## Homo sapiens APOE (Apolipoprotein E) (entries 1 to 264 of 1057)

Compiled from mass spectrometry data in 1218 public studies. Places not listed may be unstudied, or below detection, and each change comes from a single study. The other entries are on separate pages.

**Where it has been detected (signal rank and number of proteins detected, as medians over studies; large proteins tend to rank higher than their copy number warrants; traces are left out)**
hepatocyte spheroids; no. 19 of 3200 (3 studies, 9 to 110)
cerebrospinal fluid; no. 10 of 680 (34 studies, middle half 7 to 15)
microglia; no. 36 of 7200 (1 study)
lens capsule; no. 12 of 680 (2 studies, 11 to 13)
mural thrombus; no. 25 of 1700 (1 study)
aortic valve; no. 39 of 3800 (1 study)
stem cell-derived islets; no. 46 of 4700 (1 study)
liver perfusate; no. 10 of 170 (1 study)
inner limiting membrane; no. 20 of 670 (1 study)
anterior lens capsule; no. 60 of 5500 (1 study)
induced hepatocytes; no. 66 of 5900 (1 study)
vitreous humor; no. 22 of 600 (4 studies, 7 to 40)
epiretinal membrane; no. 33 of 1200 (1 study)
infrarenal aorta; no. 48 of 2300 (1 study)
mitral valve; no. 43 of 1900 (2 studies, 24 to 62)
carotid atherosclerotic plaque; no. 62 of 3000 (2 studies, 55 to 70)
cultured adipocytes; no. 91 of 6000 (1 study)
liver spheroids; no. 74 of 3700 (2 studies, 59 to 89)
cord blood plasma; no. 15 of 150 (1 study)
pleura; no. 100 of 5500 (1 study)
surgical drain fluid; no. 57 of 1700 (1 study)
perirhinal cortex; no. 98 of 4900 (1 study)
pancreatic β-like cell spheroids; no. 71 of 2400 (1 study)
aqueous humor; no. 39 of 700 (7 studies, 24 to 47)
hepatic progenitor cells; no. 89 of 3400 (1 study)
hESC-derived organoids; no. 140 of 7200 (1 study)
ChiPS4 cells; no. 100 of 3900 (1 study)
thrombus; no. 86 of 2300 (1 study)
bile; no. 81 of 2000 (2 studies, 38 to 120)
CA1 region of hippocampus; no. 130 of 5300 (1 study)
entorhinal cortex; no. 130 of 4800 (1 study)
retinal pigment epithelium; no. 160 of 7100 (1 study)
liver metastasis; no. 160 of 7000 (1 study)
femoral artery; no. 120 of 3600 (1 study)
right atrial appendage; no. 130 of 3900 (1 study)
intervertebral disc; no. 76 of 1400 (1 study)
carotid artery; no. 72 of 1200 (2 studies, 61 to 82)
kidney tubules; no. 160 of 5000 (1 study)
iPSC-derived cardiac cells; no. 200 of 6800 (1 study)
3D intestinal model; no. 78 of 1100 (1 study)
hepatocyte-like cells; no. 140 of 3300 (1 study)
exhaled breath condensate (Homo sapiens with Mycobacterium tuberculosis); no. 39 of 240 (1 study)
drain fluid; no. 96 of 1500 (1 study)
intervertebral disc (Homo sapiens with Mycobacterium tuberculosis); no. 94 of 1400 (1 study)
articular cartilage superficial zone; no. 30 of 120 (1 study)
infected red blood cells (Plasmodium falciparum with Homo sapiens); no. 120 of 1900 (1 study)
exhaled breath condensate; no. 46 of 270 (1 study)
blood; no. 90 of 950 (3 studies, 35 to 120)
blood serum; no. 53 of 310 (37 studies, middle half 39 to 65)
sonicate fluid; no. 130 of 1900 (2 studies, 45 to 220)
blood plasma; no. 54 of 320 (79 studies, middle half 48 to 67)
pericytes (Homo sapiens with Severe acute respiratory syndrome coronavirus 2); no. 260 of 6500 (1 study)
naive T cells; no. 240 of 5400 (1 study)
arterial media; no. 84 of 670 (1 study)
pericytes (Homo sapiens with Human immunodeficiency virus 1 with Severe acute respiratory syndrome coronavirus 2); no. 260 of 6500 (1 study)
hippocampal graft (Homo sapiens with Mus musculus); no. 300 of 7600 (1 study)
iPSC-derived retinal pigment epithelium; no. 300 of 7600 (1 study)
breast milk; no. 56 of 270 (2 studies, 36 to 76)
thoracic aorta; no. 280 of 6800 (1 study)
SET-2 cells; no. 260 of 5900 (1 study)
cartilage; no. 87 of 620 (1 study)
olfactory mucosa; no. 200 of 3300 (1 study)
differentiated neural progenitor cells; no. 270 of 5900 (1 study)
3D bone model; no. 200 of 3300 (1 study)
cartilage chondrocytes; no. 200 of 3100 (1 study)
liver microtissues; no. 130 of 1300 (1 study)
iPSC-derived cardiomyocyte differentiation culture; no. 240 of 4400 (1 study)
glioblastoma tumor; no. 200 of 3100 (1 study)
3D intestinal model (Homo sapiens with Entamoeba histolytica); no. 130 of 1200 (1 study)
seroma fluid; no. 53 of 210 (1 study)
melanoma tumor; no. 190 of 2700 (1 study)
synovial fluid; no. 66 of 310 (3 studies, 61 to 81)
follicular fluid; no. 93 of 590 (2 studies, 65 to 120)
gingival crevicular fluid (Homo sapiens with microbial community); no. 190 of 2500 (1 study)
skull; no. 250 of 4200 (2 studies, 140 to 360)
wound fluid; no. 110 of 750 (1 study)
iPSC-derived cardioids; no. 260 of 4600 (1 study)
articular cartilage; no. 98 of 630 (3 studies, 37 to 400)
craniopharyngioma; no. 240 of 3600 (1 study)
trophectoderm-like cells; no. 370 of 8600 (1 study)
LP-1 cells; no. 360 of 8100 (1 study)
epidermis; no. 190 of 2300 (3 studies, 110 to 1100)
glomeruli; no. 120 of 790 (5 studies, 71 to 160)
Hep3B2.1-7 cells; no. 340 of 6600 (1 study)
adrenal gland; no. 340 of 6300 (3 studies, 300 to 480)
melanoma; no. 370 of 7300 (3 studies, 340 to 3000)
glomerulus; no. 180 of 1600 (6 studies, 62 to 240)
blood plasma (Homo sapiens with Severe acute respiratory syndrome coronavirus 2); no. 74 of 290 (1 study)
platelet-rich fibrin; no. 59 of 180 (1 study)
bronchoalveolar lavage fluid (Homo sapiens with Severe acute respiratory syndrome coronavirus 2); no. 120 of 720 (1 study)
subcutaneous adipose tissue; no. 250 of 3100 (4 studies, 220 to 1300)
synovial membrane; no. 370 of 7000 (1 study)
placenta barrier model; no. 390 of 7000 (1 study)
meninges; no. 240 of 2800 (2 studies, 35 to 450)
cerebrospinal fluid (Homo sapiens with Streptococcus pneumoniae); no. 61 of 160 (1 study)
brainstem organoids; no. 270 of 3000 (1 study)
granulosa cells; no. 310 of 4000 (4 studies, 190 to 480)
1411H cells; no. 230 of 2100 (1 study)
intracranial artery; no. 100 of 420 (1 study)
coronary artery; no. 150 of 880 (1 study)
breast; no. 240 of 2300 (6 studies, 220 to 840)
amniotic fluid; no. 210 of 1700 (2 studies, 150 to 280)
Huh7 cells (Homo sapiens with SARS coronavirus); no. 410 of 6500 (1 study)
brain; no. 340 of 4500 (4 studies, 240 to 830)
dermis; no. 250 of 2300 (3 studies, 130 to 660)
skin; no. 220 of 1800 (15 studies, middle half 180 to 440)
pericytes; no. 430 of 6500 (1 study)
lymph node; no. 240 of 2000 (1 study)
midbrain organoids; no. 420 of 6300 (1 study)
primary hepatocytes; no. 380 of 4900 (3 studies, 270 to 580)
WI-38 cells; no. 270 of 2500 (1 study)
cortex-derived Silk-Ovarioids; no. 130 of 580 (1 study)
bile duct; no. 290 of 2800 (2 studies, 150 to 420)
pheochromocytoma cells; no. 340 of 3600 (1 study)
synovial fibroblasts; no. 260 of 2200 (1 study)
pancreatic stroma; no. 250 of 2000 (1 study)
bronchoalveolar lavage fluid; no. 250 of 1800 (5 studies, 130 to 350)
naive pluripotent stem cells; no. 380 of 4300 (1 study)
kidney perfusate; no. 100 of 310 (1 study)
substantia nigra; no. 330 of 3200 (4 studies, 210 to 770)
pluripotent stem cells; no. 440 of 5600 (1 study)
kidney cortex; no. 400 of 4600 (2 studies, 390 to 410)
peritoneum; no. 110 of 320 (1 study)
amygdala; no. 240 of 1700 (1 study)
premotor cortex; no. 360 of 3700 (1 study)
trigeminal ganglion; no. 280 of 2300 (1 study)
abdominal aorta; no. 150 of 600 (1 study)
lymph node perfusate; no. 240 of 1500 (1 study)
tubulointerstitium; no. 230 of 1300 (1 study)
liver; no. 430 of 4700 (21 studies, middle half 340 to 740)
cerebral cortex; no. 470 of 5500 (5 studies, 390 to 1200)
nasal secretions; no. 240 of 1400 (1 study)
temporal cortex; no. 450 of 4800 (2 studies, 440 to 460)
high-grade glioma; no. 380 of 3500 (2 studies, 240 to 520)
H9 embryonic stem cells; no. 440 of 4600 (1 study)
urine; no. 180 of 730 (15 studies, middle half 160 to 260)
kidney; no. 340 of 2700 (10 studies, middle half 280 to 630)
brown adipocytes; no. 370 of 3100 (1 study)
induced pluripotent stem cells; no. 560 of 7000 (20 studies, middle half 360 to 800)
monocyte-derived macrophages; no. 400 of 3400 (11 studies, middle half 260 to 870)
DKFZ-BT66 cells; no. 510 of 5700 (1 study)
colon submucosa/wall; no. 370 of 3000 (1 study)
CHLA-266 cells; no. 360 of 2700 (1 study)
medulloblastoma tumor; no. 620 of 8300 (1 study)
ovarian carcinoma; no. 450 of 4400 (1 study)
metastatic pancreatic ductal adenocarcinoma tumor; no. 570 of 7000 (1 study)
cardiac organoids; no. 500 of 5200 (2 studies, 230 to 780)
cerebellum; no. 430 of 3700 (5 studies, 270 to 780)
thyroid gland; no. 440 of 4000 (3 studies, 250 to 550)
OPM-2 cells; no. 630 of 8100 (1 study)
intermediate monocytes; no. 450 of 4100 (1 study)
skull bone marrow; no. 470 of 4300 (1 study)
sural nerve; no. 220 of 920 (1 study)
lung; no. 400 of 3100 (11 studies, middle half 290 to 490)
iPSC-derived cardiomyocytes; no. 490 of 4600 (8 studies, middle half 300 to 780)
uterine fluid; no. 350 of 2400 (1 study)
nasal mucosa; no. 460 of 4000 (1 study)
iPSC-derived podocytes; no. 430 of 3400 (1 study)
medulla-derived Silk-Ovarioids; no. 180 of 580 (1 study)
embryoid bodies; no. 630 of 7200 (1 study)
visceral adipose tissue; no. 350 of 2300 (3 studies, 340 to 680)
seminal vesicle; no. 320 of 1800 (1 study)
Huh7 cells; no. 560 of 5600 (12 studies, middle half 320 to 720)
lung tumor; no. 520 of 4700 (5 studies, 380 to 1100)
pancreatic tumor stroma; no. 330 of 1900 (1 study)
kidney tubulointerstitium; no. 630 of 6800 (1 study)
pancreatic duct-like organoids; no. 550 of 5200 (2 studies, 310 to 800)
TT cells; no. 690 of 8100 (1 study)
glioblastoma; no. 370 of 2300 (5 studies, 110 to 2900)
hepatocytes; no. 470 of 3500 (7 studies, 320 to 1000)
Burkitt lymphoma tumor; no. 550 of 4900 (1 study)
hippocampus; no. 510 of 4100 (4 studies, 160 to 560)
embryonic stem cells; no. 680 of 7100 (6 studies, 140 to 3100)
iPSC-derived skeletal muscle cells; no. 280 of 1200 (1 study)
stem cell-derived cerebral organoids; no. 610 of 5600 (1 study)
vertebra; no. 620 of 5700 (1 study)
embryo; no. 280 of 1200 (1 study)
ECRF24 cells; no. 480 of 3300 (1 study)
right atrium; no. 610 of 5200 (2 studies, 500 to 720)
macrophages; no. 510 of 3600 (2 studies, 180 to 840)
pancreatic tumor; no. 600 of 5100 (4 studies, 360 to 1000)
T cells; no. 540 of 4000 (3 studies, 110 to 2100)
HepG2 cells; no. 670 of 6200 (19 studies, middle half 510 to 850)
ocular surface; no. 340 of 1600 (1 study)
myospheres; no. 430 of 2500 (1 study)
ovarian tumor; no. 740 of 7300 (3 studies, 720 to 1300)
C3A cells; no. 510 of 3400 (1 study)
iPSC-derived microglia; no. 600 of 4800 (4 studies, 520 to 4500)
intestine; no. 400 of 2200 (1 study)
UT-7 cells; no. 670 of 5900 (1 study)
mammary gland; no. 270 of 950 (1 study)
left atrium; no. 640 of 5300 (1 study)
VL-17A cells; no. 700 of 6100 (1 study)
olfactory bulb; no. 500 of 3000 (2 studies, 440 to 550)
kidney stone; no. 180 of 400 (1 study)
gastric tumor stroma; no. 360 of 1500 (1 study)
nucleus pulposus; no. 260 of 830 (1 study)
Purkinje cells; no. 530 of 3400 (1 study)
spleen; no. 520 of 3200 (1 study)
Huh7 cells (Homo sapiens with Severe acute respiratory syndrome coronavirus 2); no. 700 of 5900 (2 studies, 440 to 970)
pancreatic neuroendocrine neoplasm; no. 770 of 7000 (1 study)
LGG275 astrocytoma cells; no. 680 of 5300 (1 study)
Caco-2 cells; no. 630 of 4500 (5 studies, 240 to 1200)
medulloblastoma; no. 820 of 7700 (2 studies, 600 to 1000)
blood outgrowth endothelial cells; no. 860 of 8300 (1 study)
Huh7 cells (Homo sapiens with MERS coronavirus); no. 810 of 6900 (1 study)
lentoid bodies; no. 930 of 8700 (1 study)
SGBS preadipocytes; no. 510 of 2600 (1 study)
uterosacral ligament; no. 300 of 870 (1 study)
middle temporal gyrus; no. 590 of 3200 (1 study)
left atrial appendage; no. 480 of 2200 (1 study)
brainstem; no. 660 of 4000 (1 study)
placenta; no. 470 of 2000 (2 studies, 460 to 480)
transplanted colon organoids; no. 720 of 4700 (1 study)
maternal-fetal contact region; no. 370 of 1200 (1 study)
NCI-H660 cells; no. 1000 of 9500 (1 study)
fibroblastic foci; no. 550 of 2700 (1 study)
chorionic villus; no. 280 of 680 (1 study)
breast tumor; no. 610 of 3200 (9 studies, middle half 210 to 980)
frontal cortex; no. 640 of 3500 (6 studies, 310 to 910)
NT2-D1 cells; no. 760 of 4800 (1 study)
occipital artery; no. 710 of 4200 (1 study)
urinary bladder; no. 610 of 3100 (2 studies, 580 to 640)
iris; no. 580 of 2800 (1 study)
meningioma; no. 360 of 1100 (3 studies, 200 to 1200)
paraganglioma; no. 650 of 3500 (1 study)
lung fibroblasts on scaffold; no. 220 of 390 (1 study)
placental villi; no. 640 of 3200 (1 study)
ML-2 cells; no. 870 of 5800 (1 study)
vertebral bone; no. 220 of 360 (1 study)
white matter; no. 640 of 3100 (4 studies, 370 to 1000)
NP/inner annulus fibrosus; no. 370 of 990 (1 study)
sensorimotor cortex; no. 670 of 3200 (1 study)
temporal lobe; no. 730 of 3800 (1 study)
cardiac microtissue; no. 690 of 3300 (1 study)
pelvis; no. 890 of 5400 (1 study)
thyroid; no. 530 of 1900 (3 studies, 240 to 650)
left ventricle myocardium; no. 520 of 1800 (2 studies, 490 to 540)
lens; no. 380 of 980 (1 study)
cardiac endothelial cells; no. 1100 of 8400 (1 study)
colon; no. 800 of 4300 (8 studies, middle half 550 to 1000)
prefrontal cortex; no. 500 of 1600 (3 studies, 310 to 930)
Caco-2 cells (Homo sapiens with Severe acute respiratory syndrome coronavirus 2); no. 880 of 5100 (4 studies, 560 to 1700)
SCC13 cells; no. 820 of 4400 (1 study)
placental villi (Homo sapiens with Zika virus); no. 720 of 3200 (1 study)
stratum corneum; no. 760 of 3500 (1 study)
liver endothelial cells; no. 1200 of 8400 (1 study)
aortic endothelial cells; no. 1200 of 8600 (1 study)
outer annulus fibrosus; no. 510 of 1500 (1 study)
dorsolateral prefrontal cortex; no. 700 of 2800 (1 study)
BT-549 cells; no. 1100 of 7000 (3 studies, 260 to 3200)
cerebellar cortex; no. 520 of 1500 (1 study)
occipital cortex; no. 840 of 3800 (1 study)
temporal artery; no. 890 of 4200 (1 study)
iPS cells; no. 800 of 3400 (5 studies, 320 to 1100)
heart; no. 680 of 2400 (6 studies, 17 to 1300)
92-1 cells; no. 760 of 2900 (1 study)
sputum; no. 440 of 960 (3 studies, 79 to 860)
HepAD38 cells; no. 940 of 4400 (1 study)
retina; no. 910 of 4100 (2 studies, 440 to 1400)
dentate gyrus; no. 1000 of 4900 (1 study)
kidney endothelial cells; no. 1300 of 8500 (1 study)
gingival fibroblasts (Homo sapiens with Human alphaherpesvirus 1); no. 1100 of 5200 (1 study)
gingival crevicular fluid; no. 440 of 880 (1 study)